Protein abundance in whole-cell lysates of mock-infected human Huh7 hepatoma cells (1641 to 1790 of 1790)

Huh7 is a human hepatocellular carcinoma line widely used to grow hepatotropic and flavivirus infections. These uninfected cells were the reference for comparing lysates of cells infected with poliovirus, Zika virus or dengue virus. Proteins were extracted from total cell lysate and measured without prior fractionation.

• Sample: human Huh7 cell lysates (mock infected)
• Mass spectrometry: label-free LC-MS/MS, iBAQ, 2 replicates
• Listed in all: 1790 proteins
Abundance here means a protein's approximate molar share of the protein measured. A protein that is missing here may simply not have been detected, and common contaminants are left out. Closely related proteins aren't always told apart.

• CYB561 – Transmembrane ascorbate-dependent reductase CYB561 [P49447]  5.2 ppm
• MICOS13 – MICOS complex subunit MIC13 [Q5XKP0]  5.1 ppm, seen in 1 of 2
• COMT – Catechol O-methyltransferase [P21964]  5.1 ppm, seen in 1 of 2
• SEL1L – Protein sel-1 homolog 1 [Q9UBV2]  5 ppm
• STAU2 – Double-stranded RNA-binding protein Staufen homolog 2 [Q9NUL3]  5 ppm
• OGDH/RHD – 2-oxoglutarate dehydrogenase complex component E1 [Q02218]  5 ppm
• DCTN1 – Dynactin subunit 1 [Q14203]  4.9 ppm
• EGR2 – E3 SUMO-protein ligase EGR2 [P11161]  4.9 ppm
• SYMPK – Symplekin [Q92797]  4.7 ppm
• WDR6/TXNRD2 – tRNA (34-2'-O)-methyltransferase regulator WDR6 [Q9NNW5]  4.7 ppm
• LRCH4 – Leucine-rich repeat and calponin homology domain-containing protein 4 [O75427]  4.7 ppm
• KDM1A – Lysine-specific histone demethylase 1A [O60341]  4.6 ppm
• NUP153 – Nuclear pore complex protein Nup153 [P49790]  4.6 ppm
• SEC16A – Protein transport protein Sec16A [O15027]  4.5 ppm
• HSPA2 – Heat shock-related 70 kDa protein 2 [P54652]  4.4 ppm
• STXBP1 – Syntaxin-binding protein 1 [P61764]  4.4 ppm
• SUGP2 – SURP and G-patch domain-containing protein 2 [Q8IX01]  4.4 ppm
• MYO6 – Unconventional myosin-VI [Q9UM54]  4.4 ppm
• RRP15 – RRP15-like protein [Q9Y3B9]  4.3 ppm, seen in 1 of 2
• PRRC2C – Protein PRRC2C [Q9Y520]  4.3 ppm
• USP7 – Ubiquitin carboxyl-terminal hydrolase 7 [Q93009]  4.3 ppm
• YLPM1 – YLP motif-containing protein 1 [P49750]  4.3 ppm
• DHX37 – Probable ATP-dependent RNA helicase DHX37 [Q8IY37]  4.2 ppm
• RGPD3/RGPD4/RGPD8/… – RanBP2-like and GRIP domain-containing protein 3 [A6NKT7]  4.2 ppm
• SMU1 – WD40 repeat-containing protein SMU1 [Q2TAY7]  4.1 ppm, seen in 1 of 2
• SYNE1 – Nesprin-1 [Q8NF91]  4.1 ppm
• RNF169 – E3 ubiquitin-protein ligase RNF169 [Q8NCN4]  4 ppm
• NEFH/HARS1 – Neurofilament heavy polypeptide [P12036]  4 ppm
• ARHGAP1 – Rho GTPase-activating protein 1 [Q07960]  4 ppm
• GATM/HTR6 – Glycine amidinotransferase, mitochondrial [P50440]  4 ppm
• NXF1 – Nuclear RNA export factor 1 [Q9UBU9]  3.9 ppm
• EFCAB5 – EF-hand calcium-binding domain-containing protein 5 [A4FU69]  3.9 ppm
• SRP72 – Signal recognition particle subunit SRP72 [O76094]  3.9 ppm
• BAZ2A – Bromodomain adjacent to zinc finger domain protein 2A [Q9UIF9]  3.9 ppm
• APP – Amyloid-beta precursor protein [P05067]  3.9 ppm
• SMPD4 – Sphingomyelin phosphodiesterase 4 [Q9NXE4]  3.9 ppm
• GNPAT – Dihydroxyacetone phosphate acyltransferase [O15228]  3.9 ppm
• TBCE – Tubulin-specific chaperone E [Q15813]  3.9 ppm
• FAM120A – Constitutive coactivator of PPAR-gamma-like protein 1 [Q9NZB2]  3.8 ppm
• GSTM1/GSTM4 – Glutathione S-transferase Mu 1 [P09488]  3.7 ppm, seen in 1 of 2
• MAP1A – Microtubule-associated protein 1A [P78559]  3.7 ppm
• FMR1 – Fragile X messenger ribonucleoprotein 1 [Q06787]  3.7 ppm
• LAMC1 – Laminin subunit gamma-1 [P11047]  3.7 ppm
• GBP2 – Guanylate-binding protein 2 [P32456]  3.7 ppm
• CA9 – Carbonic anhydrase 9 [Q16790]  3.6 ppm
• RACGAP1 – Rac GTPase-activating protein 1 [Q9H0H5]  3.6 ppm
• EPPK1 – Epiplakin [P58107]  3.6 ppm
• PROM1 – Prominin-1 [O43490]  3.6 ppm, seen in 1 of 2
• RFC5 – Replication factor C subunit 5 [P40937]  3.6 ppm, seen in 1 of 2
• KIF23 – Kinesin-like protein KIF23 [Q02241]  3.6 ppm
• SRPK1 – SRSF protein kinase 1 [Q96SB4]  3.5 ppm
• FLII – Protein flightless-1 homolog [Q13045]  3.5 ppm
• GEMIN5 – Gem-associated protein 5 [Q8TEQ6]  3.5 ppm
• TJP1 – Tight junction protein 1 [Q07157]  3.4 ppm
• GART – Trifunctional purine biosynthetic protein adenosine-3 [P22102]  3.4 ppm
• XRCC1 – DNA repair protein XRCC1 [P18887]  3.3 ppm
• KIF21A – Kinesin-like protein KIF21A [Q7Z4S6]  3.3 ppm
• KLC2 – Kinesin light chain 2 [Q9H0B6]  3.3 ppm, seen in 1 of 2
• BMP6 – Bone morphogenetic protein 6 [P22004]  3.3 ppm
• CKAP2L – Cytoskeleton-associated protein 2-like [Q8IYA6]  3.2 ppm, seen in 1 of 2
• NUP214 – Nuclear pore complex protein Nup214 [P35658]  3.2 ppm
• AP2B1 – AP-2 complex subunit beta [P63010]  3.2 ppm, seen in 1 of 2
• NDUFS2/RTN2 – NADH dehydrogenase [ubiquinone] iron-sulfur protein 2, mitochondrial [O75306]  3.2 ppm
• TNFRSF21 – Tumor necrosis factor receptor superfamily member 21 [O75509]  3.2 ppm
• MYO1C – Unconventional myosin-Ic [O00159]  3.2 ppm, seen in 1 of 2
• MVP – Major vault protein [Q14764]  3.2 ppm, seen in 1 of 2
• PHIP – PH-interacting protein [Q8WWQ0]  3.2 ppm
• COLGALT1 – Procollagen galactosyltransferase 1 [Q8NBJ5]  3.2 ppm, seen in 1 of 2
• RBM34 – RNA-binding protein 34 [P42696]  3.1 ppm
• WDR36 – WD repeat-containing protein 36 [Q8NI36]  3.1 ppm
• C19orf73/MTPAP – Putative uncharacterized protein C19orf73 [Q9NVV2]  3.1 ppm, seen in 1 of 2
• TPP2 – Tripeptidyl-peptidase 2 [P29144]  3.1 ppm
• CPSF2 – Cleavage and polyadenylation specificity factor subunit 2 [Q9P2I0]  3.1 ppm
• WDR3 – WD repeat-containing protein 3 [Q9UNX4]  3.1 ppm
• LPGAT1 – Acyl-CoA:lysophosphatidylglycerol acyltransferase 1 [Q92604]  3.1 ppm
• AGL – Glycogen debranching enzyme [P35573]  3 ppm
• NID1 – Nidogen-1 [P14543]  3 ppm
• UFL1 – E3 UFM1-protein ligase 1 [O94874]  2.9 ppm
• H1-10 – Histone H1.10 [Q92522]  2.9 ppm
• PDCD11 – Protein RRP5 homolog [Q14690]  2.9 ppm
• POLR1A – DNA-directed RNA polymerase I subunit RPA1 [O95602]  2.9 ppm
• GOPC/MRPL47 – Golgi-associated PDZ and coiled-coil motif-containing protein [Q9HD26]  2.9 ppm, seen in 1 of 2
• DDX20 – Probable ATP-dependent RNA helicase DDX20 [Q9UHI6]  2.8 ppm
• NCKAP1 – Nck-associated protein 1 [Q9Y2A7]  2.8 ppm
• CBS – Cystathionine beta-synthase [P35520]  2.8 ppm, seen in 1 of 2
• MSH6 – DNA mismatch repair protein Msh6 [P52701]  2.7 ppm
• ABCB1 – ATP-dependent translocase ABCB1 [P08183]  2.7 ppm
• EPHX2 – Bifunctional epoxide hydrolase 2 [P34913]  2.6 ppm, seen in 1 of 2
• POP1 – Ribonucleases P/MRP protein subunit POP1 [Q99575]  2.6 ppm, seen in 1 of 2
• RBM15 – RNA-binding protein 15 [Q96T37]  2.6 ppm
• SREK1 – Splicing regulatory glutamine/lysine-rich protein 1 [Q8WXA9]  2.5 ppm, seen in 1 of 2
• SPATS2 – Spermatogenesis-associated serine-rich protein 2 [Q86XZ4]  2.5 ppm
• RRP8 – Ribosomal RNA-processing protein 8 [O43159]  2.5 ppm, seen in 1 of 2
• SLC4A7 – Sodium bicarbonate cotransporter 3 [Q9Y6M7]  2.5 ppm
• CKAP5 – Cytoskeleton-associated protein 5 [Q14008]  2.5 ppm
• CWC15 – Spliceosome-associated protein CWC15 homolog [Q9P013]  2.5 ppm, seen in 1 of 2
• SMC1A – Structural maintenance of chromosomes protein 1A [Q14683]  2.4 ppm
• PLS1 – Plastin-1 [Q14651]  2.4 ppm
• DHX29 – ATP-dependent RNA helicase DHX29 [Q7Z478]  2.4 ppm, seen in 1 of 2
• TOR4A – Torsin-4A [Q9NXH8]  2.2 ppm, seen in 1 of 2
• IQGAP2 – Ras GTPase-activating-like protein IQGAP2 [Q13576]  2.1 ppm
• BAZ1B – Tyrosine-protein kinase BAZ1B [Q9UIG0]  2 ppm
• SLTM – SAFB-like transcription modulator [Q9NWH9]  2 ppm, seen in 1 of 2
• RIF1 – Telomere-associated protein RIF1 [Q5UIP0]  2 ppm
• SCRIB – Protein scribble homolog [Q14160]  2 ppm
• LCP1 – Plastin-2 [P13796]  1.9 ppm
• MOV10 – Helicase MOV-10 [Q9HCE1]  1.9 ppm
• AMFR – E3 ubiquitin-protein ligase AMFR [Q9UKV5]  1.9 ppm, seen in 1 of 2
• UBR4 – E3 ubiquitin-protein ligase UBR4 [Q5T4S7]  1.8 ppm
• NCBP1 – Nuclear cap-binding protein subunit 1 [Q09161]  1.8 ppm
• GBF1 – Golgi-specific brefeldin A-resistance guanine nucleotide exchange factor 1 [Q92538]  1.7 ppm
• HEATR1 – HEAT repeat-containing protein 1 [Q9H583]  1.6 ppm
• GPC3 – Glypican-3 [P51654]  1.6 ppm, seen in 1 of 2
• DDX46 – Probable ATP-dependent RNA helicase DDX46 [Q7L014]  1.6 ppm
• MACF1/B9D1 – Microtubule-actin cross-linking factor 1, isoforms 1/2/3/4/5 [Q9UPN3]  1.5 ppm
• GTF3C4 – General transcription factor 3C polypeptide 4 [Q9UKN8]  1.4 ppm
• PSME4 – Proteasome activator complex subunit 4 [Q14997]  1.4 ppm
• NOC3L – Nucleolar complex protein 3 homolog [Q8WTT2]  1.4 ppm, seen in 1 of 2
• PDXDC1 – Pyridoxal-dependent decarboxylase domain-containing protein 1 [Q6P996]  1.4 ppm, seen in 1 of 2
• GPAT4 – Glycerol-3-phosphate acyltransferase 4 [Q86UL3]  1.4 ppm, seen in 1 of 2
• ATP10A/OPA1 – Phospholipid-transporting ATPase VA [O60312]  1.4 ppm
• STAG2 – Cohesin subunit SA-2 [Q8N3U4]  1.3 ppm
• PPP1R3A/PCK2 – Protein phosphatase 1 regulatory subunit 3A [Q16821]  1.3 ppm
• THOC2 – THO complex subunit 2 [Q8NI27]  1.3 ppm
• AKR1B10 – Aldo-keto reductase family 1 member B10 [O60218]  1.3 ppm, seen in 1 of 2
• HTRA3 – Serine protease HTRA3 [P83110]  1.3 ppm, seen in 1 of 2
• LRP1 – Prolow-density lipoprotein receptor-related protein 1 [Q07954]  1.2 ppm
• CWC22 – Pre-mRNA-splicing factor CWC22 homolog [Q9HCG8]  1.2 ppm, seen in 1 of 2
• OCA2 – P protein [Q04671]  1.2 ppm, seen in 1 of 2
• NVL/BCAT2 – Nuclear valosin-containing protein-like [O15381]  1.1 ppm, seen in 1 of 2
• DNAJC13 – DnaJ homolog subfamily C member 13 [O75165]  1.1 ppm
• ANPEP – Aminopeptidase N [P15144]  1 ppm, seen in 1 of 2
• AHCTF1 – Protein ELYS [Q8WYP5]  0.96 ppm, seen in 1 of 2
• MAP3K20 – Mitogen-activated protein kinase kinase kinase 20 [Q9NYL2]  0.89 ppm, seen in 1 of 2
• USP9X – Ubiquitin carboxyl-terminal hydrolase 9X [Q93008]  0.89 ppm
• MDN1 – Midasin [Q9NU22]  0.77 ppm
• LRRC40 – Leucine-rich repeat-containing protein 40 [Q9H9A6]  0.75 ppm, seen in 1 of 2
• NSD2 – Histone-lysine N-methyltransferase NSD2 [O96028]  0.74 ppm, seen in 1 of 2
• MKI67 – Proliferation marker protein Ki-67 [P46013]  0.68 ppm, seen in 1 of 2
• ZC3H7A – Zinc finger CCCH domain-containing protein 7A [Q8IWR0]  0.6 ppm, seen in 1 of 2
• TRMT6 – tRNA (adenine(58)-N(1))-methyltransferase non-catalytic subunit TRM6 [Q9UJA5]  0.6 ppm, seen in 1 of 2
• CTNNA2 – Catenin alpha-2 [P26232]  0.6 ppm, seen in 1 of 2
• PDS5A – Sister chromatid cohesion protein PDS5 homolog A [Q29RF7]  0.52 ppm
• LY75/CD302 – Lymphocyte antigen 75 [O60449]  0.52 ppm, seen in 1 of 2
• TAF4 – Transcription initiation factor TFIID subunit 4 [O00268]  0.49 ppm, seen in 1 of 2
• THOC7 – THO complex subunit 7 [Q6I9Y2]  0.46 ppm, seen in 1 of 2
• DDX49 – Probable ATP-dependent RNA helicase DDX49 [Q9Y6V7]  0.43 ppm, seen in 1 of 2
• LARP4B – La-related protein 4B [Q92615]  0.37 ppm, seen in 1 of 2
• ECPAS – Proteasome adapter and scaffold protein ECM29 [Q5VYK3]  0.29 ppm, seen in 1 of 2
• TRIP12 – E3 ubiquitin-protein ligase TRIP12 [Q14669]  0.22 ppm, seen in 1 of 2